## LOC100797948 – ATP synthase subunit beta, Glycine max

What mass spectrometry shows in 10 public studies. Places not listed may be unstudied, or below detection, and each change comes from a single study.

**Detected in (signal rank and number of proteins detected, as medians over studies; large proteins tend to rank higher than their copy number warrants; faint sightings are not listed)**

  radicle [no. 18 of 3100 (1 study)]
  leaf [no. 54 of 1800 (4 studies, 28 to 230)]
  tofu [no. 66 of 1300 (1 study)]
  miso (microbial community with Glycine max) [no. 73 of 1200 (1 study)]
  alternative protein food [no. 150 of 4300 (1 study)]
  leaf (Glycine max with Tetranychus urticae) [no. 120 of 840 (1 study)]
  seed [no. 260 of 3500 (1 study)]
  root [no. 360 of 5500 (1 study)]
  tempeh (microbial community with Glycine max) [no. 160 of 1100 (1 study)]

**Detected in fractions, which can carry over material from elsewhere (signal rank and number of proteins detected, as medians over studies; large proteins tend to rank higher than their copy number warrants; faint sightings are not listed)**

  seed, protein isolate [no. 57 of 220 (1 study)]

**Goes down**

  Tetranychus urticae infestation (21 days) vs not infested, in leaves of soybean plants (Glycine max): 1.9-fold (n=3)